I79_016670 (60S ribosomal protein L13a) in Cricetulus griseus [G3I003]

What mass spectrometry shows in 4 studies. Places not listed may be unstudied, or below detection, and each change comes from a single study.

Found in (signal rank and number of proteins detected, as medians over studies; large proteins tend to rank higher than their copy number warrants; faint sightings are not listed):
CHO-K1GS cells  #400 of 4700 (1 study)
CHO-K1 cells  #580 of 4400 (3 studies, 220 to 1800)

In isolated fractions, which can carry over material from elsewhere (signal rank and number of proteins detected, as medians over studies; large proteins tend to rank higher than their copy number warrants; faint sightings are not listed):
CHO cells, subcellular fractions pooled  #180 of 4600 (1 study)